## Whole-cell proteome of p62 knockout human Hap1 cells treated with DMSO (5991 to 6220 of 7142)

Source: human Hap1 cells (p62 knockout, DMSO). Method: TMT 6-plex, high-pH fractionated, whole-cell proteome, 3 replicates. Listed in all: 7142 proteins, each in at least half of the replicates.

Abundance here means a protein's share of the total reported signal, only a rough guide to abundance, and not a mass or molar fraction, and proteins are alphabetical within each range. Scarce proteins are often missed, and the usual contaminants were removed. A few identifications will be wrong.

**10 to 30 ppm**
gene name,accession,protein name
ABHD3,Q8WU67,Phospholipase ABHD3
ADCY6,O43306,Adenylate cyclase type 6
ADGRA3,Q8IWK6,Adhesion G protein-coupled receptor A3
AFTPH,Q6ULP2,Aftiphilin
AGAP1,Q9UPQ3,"Arf-GAP with GTPase, ANK repeat and PH domain-containing protein 1"
AJUBA,Q96IF1,LIM domain-containing protein ajuba
AMD1,P17707,S-adenosylmethionine decarboxylase proenzyme
AMMECR1L,Q6DCA0,AMMECR1-like protein
AP3M2,P53677,AP-3 complex subunit mu-2
APOL2,Q9BQE5,Apolipoprotein L2
ARHGAP12,Q8IWW6,Rho GTPase-activating protein 12
ARHGEF26,Q96DR7,Rho guanine nucleotide exchange factor 26
ATG101,Q9BSB4,Autophagy-related protein 101
ATG16L1,Q676U5,Autophagy-related protein 16-1
ATG7,O95352,Ubiquitin-like modifier-activating enzyme ATG7
BCKDK,O14874,Branched-chain alpha-ketoacid dehydrogenase kinase
BEND4,Q6ZU67,BEN domain-containing protein 4
BID,P55957,BH3-interacting domain death agonist
BIRC2,Q13490,Baculoviral IAP repeat-containing protein 2
BRCC3,P46736,Lys-63-specific deubiquitinase BRCC36
BRI3BP/ARHGEF17,Q8WY22,BRI3-binding protein
C19orf12,Q9NSK7,Protein C19orf12
C1orf159,Q96HA4,Uncharacterized protein C1orf159
C9orf40,Q8IXQ3,Uncharacterized protein C9orf40
CAPN15,O75808,Calpain-15
CAPN5,O15484,Calpain-5
CCDC28A,Q8IWP9,Coiled-coil domain-containing protein 28A
CCDC71,Q8IV32,Coiled-coil domain-containing protein 71
CDK17,Q00537,Cyclin-dependent kinase 17
CDKN3,Q16667,Cyclin-dependent kinase inhibitor 3
CGNL1,Q0VF96,Cingulin-like protein 1
CLCN5,P51795,H(+)/Cl(-) exchange transporter 5
CMIP,Q8IY22,C-Maf-inducing protein
COX18,Q8N8Q8,"Cytochrome c oxidase assembly protein COX18, mitochondrial"
COX7A2L,O14548,"Cytochrome c oxidase subunit 7A2-like, mitochondrial"
CTDSPL,O15194,CTD small phosphatase-like protein
CYB5R4,Q7L1T6,Cytochrome b5 reductase 4
CYBA,P13498,Cytochrome b-245 light chain
DDAH2,O95865,Putative hydrolase DDAH2
DDX59,Q5T1V6,Probable ATP-dependent RNA helicase DDX59
DENND11,A4D1U4,DENN domain-containing protein 11
DESI1,Q6ICB0,Desumoylating isopeptidase 1
DGAT1,O75907,Diacylglycerol O-acyltransferase 1
DGUOK,Q16854,"Deoxyguanosine kinase, mitochondrial"
DMXL1,Q9Y485,DmX-like protein 1
DOCK5,Q9H7D0,Dedicator of cytokinesis protein 5
DOK1,Q99704,Docking protein 1
DTNBP1,Q96EV8,Dysbindin
DYNC2I2,Q96EX3,Cytoplasmic dynein 2 intermediate chain 2
EAPP,Q56P03,E2F-associated phosphoprotein
ELP4,Q96EB1,Elongator complex protein 4
ENTR1,Q96C92,Endosome-associated-trafficking regulator 1
EOGT,Q5NDL2,EGF domain-specific O-linked N-acetylglucosamine transferase
EPS8,Q12929,Epidermal growth factor receptor kinase substrate 8
ERCC6,Q03468,DNA excision repair protein ERCC-6
ERN1,O75460,Serine/threonine-protein kinase/endoribonuclease IRE1
EVI5,O60447,Ecotropic viral integration site 5 protein homolog
EZH1,Q92800,Histone-lysine N-methyltransferase EZH1
EZH2,Q15910,Histone-lysine N-methyltransferase EZH2
FAM53C,Q9NYF3,Protein FAM53C
FBXL6,Q8N531,F-box/LRR-repeat protein 6
FBXO44,Q9H4M3,F-box only protein 44
FDX1,P10109,"Adrenodoxin, mitochondrial"
FGF2,P09038,Fibroblast growth factor 2
FGFRL1,Q8N441,Fibroblast growth factor receptor-like 1
FKBP14,Q9NWM8,Peptidyl-prolyl cis-trans isomerase FKBP14
FOCAD,Q5VW36,Focadhesin
FOXM1,Q08050,Forkhead box protein M1
FYCO1,Q9BQS8,FYVE and coiled-coil domain-containing protein 1
FZD3,Q9NPG1,Frizzled-3
GDAP2,Q9NXN4,Ganglioside-induced differentiation-associated protein 2
GEN1,Q17RS7,Flap endonuclease GEN homolog 1
GTF2A1,P52655,Transcription initiation factor IIA subunit 1
HERPUD1,Q15011,Homocysteine-responsive endoplasmic reticulum-resident ubiquitin-like domain member 1 protein
IFT70B/IFT70A,Q8N4P2,Intraflagellar transport protein 70B
INPP4A,Q96PE3,Inositol polyphosphate-4-phosphatase type I A
ITPKC,Q96DU7,Inositol-trisphosphate 3-kinase C
KCTD3,Q9Y597,BTB/POZ domain-containing protein KCTD3
KIAA1191,Q96A73,Putative monooxygenase p33MONOX
KLHL26,Q53HC5,Kelch-like protein 26
KMT2C,Q8NEZ4,Histone-lysine N-methyltransferase 2C
KYAT1,Q16773,Kynurenine--oxoglutarate transaminase 1
LAMTOR5,O43504,Ragulator complex protein LAMTOR5
LDLRAP1,Q5SW96,Low density lipoprotein receptor adapter protein 1
LEPROT,O15243,Leptin receptor gene-related protein
LPIN1,Q14693,Phosphatidate phosphatase LPIN1
LRIG2,O94898,Leucine-rich repeats and immunoglobulin-like domains protein 2
MANBAL,Q9NQG1,Protein MANBAL
MAP2K7,O14733,Dual specificity mitogen-activated protein kinase kinase 7
MBP,P02686,Myelin basic protein
MCOLN1,Q9GZU1,Mucolipin-1
MCOLN2,Q8IZK6,Mucolipin-2
MEAF6,Q9HAF1,Chromatin modification-related protein MEAF6
MEAK7,Q6P9B6,MTOR-associated protein MEAK7
MECOM,Q03112,Histone-lysine N-methyltransferase MECOM
MGAT5,Q09328,"Alpha-1,6-mannosylglycoprotein 6-beta-N-acetylglucosaminyltransferase A"
MGMT,P16455,Methylated-DNA--protein-cysteine methyltransferase
MOB3B,Q86TA1,MOB kinase activator 3B
MRNIP,Q6NTE8,MRN complex-interacting protein
MRPL34,Q9BQ48,Large ribosomal subunit protein bL34m
MRPL55,Q7Z7F7,Large ribosomal subunit protein mL55
MRPS28,Q9Y2Q9,Small ribosomal subunit protein bS1m
MT-CO1,P00395,Cytochrome c oxidase subunit 1
MTERF1,Q99551,"Transcription termination factor 1, mitochondrial"
NAB1,Q13506,NGFI-A-binding protein 1
NBDY,A0A0U1RRE5,Negative regulator of P-body association
NCEH1,Q6PIU2,Neutral cholesterol ester hydrolase 1
NCOA6,Q14686,Nuclear receptor coactivator 6
NDUFB1,O75438,NADH dehydrogenase [ubiquinone] 1 beta subcomplex subunit 1
NET1,Q7Z628,Neuroepithelial cell-transforming gene 1 protein
NRBF2,Q96F24,Nuclear receptor-binding factor 2
NSMAF,Q92636,Protein FAN
OPTN,Q96CV9,Optineurin
OXSM,Q9NWU1,"3-oxoacyl-[acyl-carrier-protein] synthase, mitochondrial"
PABIR2,Q7Z309,PABIR family member 2
PCDH18,Q9HCL0,Protocadherin-18
PCDHB5,Q9Y5E4,Protocadherin beta-5
PDCD7,Q8N8D1,Programmed cell death protein 7
PDE4DIP,Q5VU43,Myomegalin
PDF,Q9HBH1,"Peptide deformylase, mitochondrial"
PEX6,Q13608,Peroxisomal ATPase PEX6
PGAP2,Q9UHJ9,Acyltransferase PGAP2
PI4KB,Q9UBF8,Phosphatidylinositol 4-kinase beta
PIAS2,O75928,E3 SUMO-protein ligase PIAS2
PIGW,Q7Z7B1,Glucosaminyl-phosphatidylinositol-acyltransferase PIGW
PIK3R2,O00459,Phosphatidylinositol 3-kinase regulatory subunit beta
PIP4K2A,P48426,Phosphatidylinositol 5-phosphate 4-kinase type-2 alpha
PLA2G15,Q8NCC3,Lysosomal phospholipase A and acyltransferase
POLR2I,P36954,DNA-directed RNA polymerase II subunit RPB9
POP5,Q969H6,Ribonuclease P/MRP protein subunit POP5
PPFIA2,O75334,Liprin-alpha-2
PRUNE1,Q86TP1,Exopolyphosphatase PRUNE1
PRXL2B,Q8TBF2,Prostamide/prostaglandin F synthase
PSD3,Q9NYI0,PH and SEC7 domain-containing protein 3
PYROXD1,Q8WU10,Pyridine nucleotide-disulfide oxidoreductase domain-containing protein 1
RAB3IL1,Q8TBN0,Guanine nucleotide exchange factor for Rab-3A
RAB43,Q86YS6,Ras-related protein Rab-43
RAB5IF,Q9BUV8,GEL complex subunit OPTI
RABAC1,Q9UI14,Prenylated Rab acceptor protein 1
RABGAP1L,Q5R372,Rab GTPase-activating protein 1-like
RASAL2,Q9UJF2,Ras GTPase-activating protein nGAP
RASSF3,Q86WH2,Ras association domain-containing protein 3
RBSN,Q9H1K0,Rabenosyn-5
RECQL4,O94761,ATP-dependent DNA helicase Q4
RECQL5,O94762,ATP-dependent DNA helicase Q5
RHBDD2,Q6NTF9,Rhomboid domain-containing protein 2
RIMOC1,A6NDU8,RAB7A-interacting MON1-CCZ1 complex subunit 1
RNF139,Q8WU17,E3 ubiquitin-protein ligase RNF139
RNF187,Q5TA31,E3 ubiquitin-protein ligase RNF187
RPP40,O75818,Ribonuclease P protein subunit p40
S100A6,P06703,Protein S100-A6
SASS6,Q6UVJ0,Spindle assembly abnormal protein 6 homolog
SBF1,O95248,Myotubularin-related protein 5
SEC61G,P60059,Protein transport protein Sec61 subunit gamma
SENP5,Q96HI0,Sentrin-specific protease 5
SEPTIN3,Q9UH03,Neuronal-specific septin-3
SERGEF,Q9UGK8,Secretion-regulating guanine nucleotide exchange factor
SFR1,Q86XK3,Swi5-dependent recombination DNA repair protein 1 homolog
SIAE,Q9HAT2,Sialate O-acetylesterase
SIKE1,Q9BRV8,Suppressor of IKBKE 1
SIRT5,Q9NXA8,"NAD-dependent protein deacylase sirtuin-5, mitochondrial"
SIRT6,Q8N6T7,NAD-dependent protein deacylase sirtuin-6
SLC25A14,O95258,Brain mitochondrial carrier protein 1
SLC26A11,Q86WA9,Sodium-independent sulfate anion transporter
SLC35A3,Q9Y2D2,UDP-N-acetylglucosamine transporter
SLC35B4,Q969S0,Nucleotide sugar transporter SLC35B4
SLCO4A1,Q96BD0,Solute carrier organic anion transporter family member 4A1
SNAPC4,Q5SXM2,snRNA-activating protein complex subunit 4
SNX24,Q9Y343,Sorting nexin-24
SNX8,Q9Y5X2,Sorting nexin-8
SUV39H2,Q9H5I1,Histone-lysine N-methyltransferase SUV39H2
SYNGR1,O43759,Synaptogyrin-1
TAB2,Q9NYJ8,TGF-beta-activated kinase 1 and MAP3K7-binding protein 2
TARS3,A2RTX5,"Threonine--tRNA ligase 2, cytoplasmic"
TAX1BP3,O14907,Tax1-binding protein 3
TBL1X/TBL1Y,O60907,F-box-like/WD repeat-containing protein TBL1X
TBX5,Q99593,T-box transcription factor TBX5
TCIRG1,Q13488,V-type proton ATPase 116 kDa subunit a 3
TESC,Q96BS2,Calcineurin B homologous protein 3
TET1,Q8NFU7,Methylcytosine dioxygenase TET1
TEX30,Q5JUR7,Testis-expressed protein 30
TICRR,Q7Z2Z1,Treslin
TM2D2,Q9BX73,TM2 domain-containing protein 2
TMBIM1,Q969X1,Protein lifeguard 3
TMEM168,Q9H0V1,Transmembrane protein 168
TNFRSF10A,O00220,Tumor necrosis factor receptor superfamily member 10A
TNFRSF10B,O14763,Tumor necrosis factor receptor superfamily member 10B
TNIP1,Q15025,TNFAIP3-interacting protein 1
TOR1B,O14657,Torsin-1B
TPCN1,Q9ULQ1,Two pore channel protein 1
TSC22D4,Q9Y3Q8,TSC22 domain family protein 4
TTC28,Q96AY4,Tetratricopeptide repeat protein 28
TUSC1,Q2TAM9,Tumor suppressor candidate gene 1 protein
UBE2B,P63146,Ubiquitin-conjugating enzyme E2 B
UQCC3,Q6UW78,Ubiquinol-cytochrome-c reductase complex assembly factor 3
USF1,P22415,Upstream stimulatory factor 1
VPS13D,Q5THJ4,Intermembrane lipid transfer protein VPS13D
VPS37A,Q8NEZ2,Vacuolar protein sorting-associated protein 37A
WDCP,Q9H6R7,WD repeat and coiled-coil-containing protein
WDR24,Q96S15,GATOR2 complex protein WDR24
WNK3,Q9BYP7,Serine/threonine-protein kinase WNK3
YAE1,Q9NRH1,Protein YAE1 homolog
YIF1A,O95070,Protein YIF1A
YIPF6,Q96EC8,Protein YIPF6
ZBTB1,Q9Y2K1,Zinc finger and BTB domain-containing protein 1
ZBTB8OS,Q8IWT0,Protein archease
ZDHHC21,Q8IVQ6,Palmitoyltransferase ZDHHC21
ZFHX3,Q15911,Zinc finger homeobox protein 3
ZMIZ2,Q8NF64,Zinc finger MIZ domain-containing protein 2
ZNF362,Q5T0B9,Zinc finger protein 362
ZNF594,Q96JF6,Zinc finger protein 594
ZSCAN21,Q9Y5A6,Zinc finger and SCAN domain-containing protein 21
ZSCAN29,Q8IWY8,Zinc finger and SCAN domain-containing protein 29

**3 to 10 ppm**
gene,accession,description
ALG14,Q96F25,UDP-N-acetylglucosamine transferase subunit ALG14
DHRS1,Q96LJ7,Dehydrogenase/reductase SDR family member 1
DMXL2,Q8TDJ6,DmX-like protein 2
EDEM3,Q9BZQ6,ER degradation-enhancing alpha-mannosidase-like protein 3
EMC9,Q9Y3B6,ER membrane protein complex subunit 9
FAM174A,Q8TBP5,Membrane protein FAM174A
FZD6,O60353,Frizzled-6
KISS1R,Q969F8,KiSS-1 receptor
PHF20L1,A8MW92,PHD finger protein 20-like protein 1
REPIN1,Q9BWE0,DNA-binding protein REPIN1
RIGI,O95786,Antiviral innate immune response receptor RIG-I
RNF138,Q8WVD3,E3 ubiquitin-protein ligase RNF138
TDRD7,Q8NHU6,Tudor domain-containing protein 7
UPF3A,Q9H1J1,Regulator of nonsense transcripts 3A
WDR73,Q6P4I2,Integrator complex assembly factor WDR73
WWC2,Q6AWC2,Protein WWC2
YIPF5,Q969M3,Protein YIPF5